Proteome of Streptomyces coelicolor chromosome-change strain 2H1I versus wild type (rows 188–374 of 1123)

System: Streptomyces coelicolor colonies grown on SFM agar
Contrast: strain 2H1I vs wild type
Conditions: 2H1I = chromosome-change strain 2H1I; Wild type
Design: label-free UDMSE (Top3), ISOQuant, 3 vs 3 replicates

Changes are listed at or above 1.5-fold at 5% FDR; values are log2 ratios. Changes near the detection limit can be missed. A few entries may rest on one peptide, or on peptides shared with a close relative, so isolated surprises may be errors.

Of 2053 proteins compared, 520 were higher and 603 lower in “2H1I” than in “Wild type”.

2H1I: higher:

| symbol | description | log2 ratio | replicates agreeing |
| --- | --- | --- | --- |
| SCO5079 |  | +3.5 | 3/3 |
| SCO3244 | Secreted protein | +3.5 | 3/3 |
| SCO2935 | Transcriptional regulator | +3.4 | 3/3 |
| SCO0299 | Oxidoreductase | +3.4 | 3/3 |
| SCO6264 | Reductase | +3.4 | 3/3 |
| SCO0204 | LuxR family two-component response regulator | +3.4 | 3/3 |
| SCO3097 | Secreted protein | +3.4 | 3/3 |
| SCO1557 | Lipoprotein | +3.3 | 3/3 |
| SCO5072 | Hydroxylacyl-CoA dehydrogenase | +3.3 | 3/3 |
| SCO6277 | Epoxide hydrolase | +3.2 | 3/3 |
| SCO6282 | 3-oxoacyl-[acyl-carrier protein] reductase | +3.2 | 3/3 |
| tuf3 | Elongation factor Tu-3 | +3.2 | 3/3 |
| SCO1366 | Transcription regulator PadR N-terminal domain-containing protein | +3.1 | 3/3 |
| SCO0254 | Dienelactone hydrolase domain-containing protein | +3.1 | 3/3 |
| SCO2625 | Uncharacterized N-acetyltransferase SCO2625 | +3.1 | 3/3 |
| SCO5389 | Uncharacterized protein | +3.1 | 3/3 |
| SCO0394 | PIG-L family deacetylase | +3.0 | 3/3 |
| SCO0361 | Fumarylacetoacetase-like C-terminal domain-containing protein | +3.0 | 3/3 |
| SCO0923 | succinate dehydrogenase | +2.9 | 3/3 |
| SCO5074 | Dehydratase | +2.9 | 3/3 |
| SCO2913 | CysO-cysteine peptidase | +2.9 | 3/3 |
| SCO5075 |  | +2.9 | 3/3 |
| SCO2407 | Aldose 1-epimerase | +2.9 | 3/3 |
| aroA2 | 3-phosphoshikimate 1-carboxyvinyltransferase 2 | +2.9 | 3/3 |
| SCO3222 | Secreted protein | +2.9 | 3/3 |
| SCO5101 | SPOR domain-containing protein | +2.8 | 3/3 |
| SCO5519 | proline dehydrogenase | +2.7 | 3/3 |
| SCO2164 | Integral membrane efflux protein | +2.7 | 3/3 |
| SCO4883 | Peptidase | +2.7 | 3/3 |
| SCO3233 |  | +2.6 | 3/3 |
| SCO0242 | VOC domain-containing protein | +2.6 | 3/3 |
| SCO0260 | ABM domain-containing protein | +2.6 | 3/3 |
| SCO2478 | Reductase | +2.6 | 3/3 |
| SCO0198 | UspA domain-containing protein | +2.6 | 3/3 |
| pckG | Phosphoenolpyruvate carboxykinase [GTP] | +2.6 | 3/3 |
| SCO4244 | Uncharacterized protein | +2.6 | 3/3 |
| SCO6566 | ROK family protein | +2.6 | 3/3 |
| SCO4252 | Phage tail protein | +2.5 | 3/3 |
| SCO0170 | CBS domain-containing protein | +2.5 | 3/3 |
| SCO4739 | Lipoprotein | +2.4 | 3/3 |
| SCO2532 | PhoH-like protein | +2.4 | 3/3 |
| tam | Trans-aconitate 2-methyltransferase | +2.4 | 3/3 |
| rimO | Ribosomal protein uS12 methylthiotransferase RimO | +2.4 | 3/3 |
| nadA | Quinolinate synthase | +2.4 | 3/3 |
| SCO1868 | Aminotransferase class V domain-containing protein | +2.4 | 3/3 |
| SCO4246 | Gp5/Type VI secretion system Vgr protein OB-fold domain-containing protein | +2.4 | 3/3 |
| SCO6269 | Oxidoreductase beta-subunit | +2.4 | 3/3 |
| recN | DNA repair protein RecN | +2.3 | 3/3 |
| SCO3912 | Beta-lactamase | +2.3 | 3/3 |
| SCO3947 |  | +2.3 | 3/3 |
| SCO2592 | Exopolysaccharide phosphotransferase SCO2592 | +2.3 | 3/3 |
| sti1 | Subtilase-type protease inhibitor | +2.3 | 3/3 |
| SCO5973 | Phosphatase | +2.3 | 3/3 |
| SCO0909 | Microbial-type PARG catalytic domain-containing protein | +2.2 | 3/3 |

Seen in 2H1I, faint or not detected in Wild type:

| gene | protein name | replicates detected |
| --- | --- | --- |
| SCO3239 | Hydrolase TatD | 3/3 |
| gpsA | Glycerol-3-phosphate dehydrogenase [NAD(P)+] | 3/3 |
| SCO2440 | Transcriptional regulator | 3/3 |
| SCO5458 | Lipoprotein | 3/3 |
| SCO6380 | Uncharacterized protein | 3/3 |
| SCO5035 | ABC transporter ATP-binding protein | 3/3 |
| SCO1555 | Methyltransferase | 3/3 |
| SCO6286 | Regulatory protein | 3/3 |
| SCO0217 |  | 3/3 |
| SCO6831 | Uncharacterized protein | 3/3 |
| fabH2 | Beta-ketoacyl-[acyl-carrier-protein] synthase III 2 | 3/3 |
| SCO6672 | Calcineurin-like phosphoesterase domain-containing protein | 3/3 |
| SCO6284 | Decarboxylase | 3/3 |
| SCO6308 | Hydrolase | 3/3 |
| SCO1803 | Oxidoreductase | 3/3 |
| SCO1861 | Amidohydrolase-related domain-containing protein | 3/3 |
| SCO0308 | Membrane protein | 3/3 |
| SCO4185 | Asparaginase | 3/3 |
| SCO7597 | ATPase BadF/BadG/BcrA/BcrD type domain-containing protein | 3/3 |
| SCO7116 | PIG-L family deacetylase | 3/3 |
| SCO0174 | DNA-binding protein | 3/3 |
| truB | tRNA pseudouridine synthase B | 3/3 |
| SCO2671 | Globin | 3/3 |
| SCO6607 | SAM-dependent methyltransferase | 3/3 |

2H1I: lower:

| gene or accession | protein | log2 ratio | replicates agreeing |
| --- | --- | --- | --- |
| SCO3780 | Sugar hydrolase | -3.2 | 3/3 |
| SCO6963 | Lipoprotein | -3.2 | 2/2 |
| SCO4880 | N-acylneuraminate cytidylyltransferase | -3.1 | 3/3 |
| SCO5320 | 42.8 kDa protein in whiE locus | -3.1 | 3/3 |
| SCO6411 | Hydrolase | -3.1 | 2/2 |
| glnR | Transcriptional regulatory protein GlnR | -3.1 | 3/3 |
| SCO6440 | Putative (5-formylfuran-3-yl)methyl phosphate synthase | -3.1 | 3/3 |
| SCO6611 | Pyridoxamine 5'-phosphate oxidase N-terminal domain-containing protein | -3.1 | 3/3 |
| SCO2210 |  | -3.1 | 3/3 |
| SCO5693 | Probable acyl-CoA dehydrogenase FadE10 | -3.1 | 3/3 |
| SCO0465 | Non-heme chloroperoxidase (Chloride peroxidase) | -3.0 | 3/3 |
| bfr | Bacterioferritin | -3.0 | 3/3 |
| SCO2253 | HTH cro/C1-type domain-containing protein | -3.0 | 3/3 |
| SCO0850 | Membrane protein | -3.0 | 3/3 |
| SCO1993 | Methyltransferase domain-containing protein | -3.0 | 3/3 |
| SCO1529 | Membrane protein | -3.0 | 3/3 |
| SCO4920 | DeoR-family transcriptional regulator | -3.0 | 3/3 |
| SCO5248 | N-acetylmuramoyl-L-alanine amidase domain-containing protein | -2.9 | 3/3 |
| SCO4675 | Rpn family recombination-promoting nuclease/putative transposase | -2.8 | 3/3 |
| SCO3790 | PhoX family protein | -2.8 | 3/3 |
| SCO7073 | phosphoenolpyruvate--glycerone phosphotransferase | -2.8 | 3/3 |
| SCO1163 | ER-bound oxygenase mpaB/mpaB'/Rubber oxygenase catalytic domain-containing protein | -2.7 | 3/3 |
| SCO0915 | Dodecin domain-containing protein | -2.7 | 2/2 |
| SCO4038 |  | -2.6 | 3/3 |
| SCO6409 |  | -2.6 | 3/3 |
| SCO1050 | DNA protection protein | -2.6 | 3/3 |
| SCO5533 | Lipid/polyisoprenoid-binding YceI-like domain-containing protein | -2.6 | 3/3 |
| SCO7701 | Geranyl diphosphate 2-C-methyltransferase | -2.6 | 3/3 |
| SCO4774 | glycerol-3-phosphate dehydrogenase | -2.6 | 3/3 |
| SCO1908 | Large secreted protein | -2.6 | 3/3 |
| SCO1204 | Aldehyde dehydrogenase | -2.6 | 3/3 |
| SCO2522 | Uncharacterized protein | -2.6 | 3/3 |
| glnA2 | Gamma-glutamylpolyamine synthetase GlnA2 | -2.6 | 3/3 |
| SCO2530 | Metalloprotease | -2.5 | 3/3 |
| SCO5029 | Secreted protein | -2.5 | 3/3 |
| SCO5196 | AIM24 family protein | -2.5 | 3/3 |
| SCO3008 | Two-component system response regulator | -2.5 | 3/3 |
| SCO4055 | Alcohol dehydrogenase | -2.5 | 3/3 |
| SCO4678 | HTH cro/C1-type domain-containing protein | -2.5 | 3/3 |
| hpd | 4-hydroxyphenylpyruvate dioxygenase | -2.5 | 3/3 |
| SCO6106 | Acyl-CoA dehydrogenase | -2.5 | 3/3 |
| SCO6484 | PAS domain-containing protein | -2.5 | 2/2 |
| SCO4677 | Regulatory protein | -2.4 | 3/3 |
| SCO5114 |  | -2.4 | 3/3 |
| SCO4948 |  | -2.4 | 2/2 |
| SCO7511 |  | -2.4 | 3/3 |
| SCO5975 |  | -2.4 | 3/3 |
| SCO2523 | CobQ/CobB/MinD/ParA nucleotide binding domain-containing protein | -2.4 | 3/3 |
| SCO0714 | Oxidoreductase | -2.4 | 3/3 |
| SCO4879 | Uncharacterized protein | -2.4 | 2/2 |
| htpG | Chaperone protein HtpG | -2.4 | 3/3 |
| gvpA1 | Gas vesicle protein A1 | -2.4 | 2/2 |
| SCO5666 | Aldehyde dehydrogenase | -2.4 | 2/2 |
| SCO1432 | Membrane protein | -2.4 | 3/3 |
| SCO7371 | Hemerythrin-like domain-containing protein | -2.3 | 2/2 |

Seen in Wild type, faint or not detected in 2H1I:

| gene name | description | replicates detected |
| --- | --- | --- |
| SCO5318 | Putative polyketide beta-ketoacyl synthase 1 | 3/3 |
| SCO5321 | Putative polyketide hydroxylase | 3/3 |
| SCO7130 | DUF427 domain-containing protein | 3/3 |
| SCO0792 | NAD-dependent epimerase/dehydratase domain-containing protein | 3/3 |
| SCO6714 | Hydroxylase | 3/3 |
| SCO7323 | Anti-sigma factor antagonist | 3/3 |
| SCO1756 | Uncharacterized protein | 3/3 |
| SCO7266 | 3-oxoacyl-[acyl-carrier protein] reductase | 3/3 |
| SCO1377 | Molibdenum binding protein | 3/3 |
| SCO0478 | Membrane protein | 3/3 |
| SCO7434 | Lipoprotein | 3/3 |
| SCO7372 | DoxX family protein | 3/3 |
| SCO2471 | Secreted protein | 3/3 |
| SCO2348 | Secreted protein | 3/3 |
| SCO5988 | DUF6299 domain-containing protein | 3/3 |
| SCO5250 |  | 3/3 |
| SCO7573 | Anti-sigma factor antagonist | 3/3 |
| SCO3806 | DUF2867 domain-containing protein | 3/3 |
| SCO7171 | Lyase | 3/3 |
| SCO7112 | ECF-family RNA polymerase sigma factor | 3/3 |
| SCO5319 | 16.7 kDa protein in whiE locus | 3/3 |
| SCO7359 | Hydrolase | 3/3 |
| SCO6310 | Cytochrome P450 | 3/3 |
| clpP3 | ATP-dependent Clp protease proteolytic subunit 3 | 3/3 |
| SCO7630 | Isomerase | 3/3 |
| SCO7481 | Co-chaperone DjlA N-terminal domain-containing protein | 3/3 |
| SCO2153 | Secreted protein | 3/3 |
| SCO1832 | Membrane protein | 3/3 |
| glgB2 | 1,4-alpha-glucan branching enzyme GlgB 2 | 3/3 |
| SCO3688 | Coenzyme Q-binding protein COQ10 START domain-containing protein | 3/3 |
| SCO4412 | Regulatory protein | 3/3 |
| SCO0061 | Glycoside hydrolase family 125 protein | 3/3 |
| SCO5143 |  | 3/3 |
| SCO2192 | Regulator | 3/3 |
| SCO6236 | DNA-binding protein | 3/3 |
| SCO4444 | Glutathione peroxidase | 3/3 |
| SCO1068 | Maleylpyruvate isomerase family mycothiol-dependent enzyme | 3/3 |
| SCO6976 | 5-deoxy-glucuronate isomerase | 3/3 |
| SCO7338 |  | 3/3 |
| SCO4117 | Membrane protein | 3/3 |
| SCO4544 | Histidine kinase/HSP90-like ATPase domain-containing protein | 3/3 |
| SCO1690 | Acyl-CoA dehydrogenase | 3/3 |
| SCO1247 | Methyltransferase type 11 domain-containing protein | 3/3 |
| SCO4877 | Uncharacterized protein | 3/3 |
| SCO2667 | PPM-type phosphatase domain-containing protein | 3/3 |
| SCO1293 | GNAT family N-acetyltransferase | 3/3 |
| arcA | Arginine deiminase | 3/3 |
| SCO6797 |  | 3/3 |
| SCO6707 | DNA ligase (ATP) | 3/3 |
| SCO1105 | Secreted protein | 3/3 |
| SCO7524 | Coenzyme Q-binding protein COQ10 START domain-containing protein | 3/3 |
| SCO4638 | Methyltransferase type 11 domain-containing protein | 3/3 |
| SCO7081 | Phospholipase | 3/3 |
| SCO6709 | DNA ligase D polymerase domain-containing protein | 3/3 |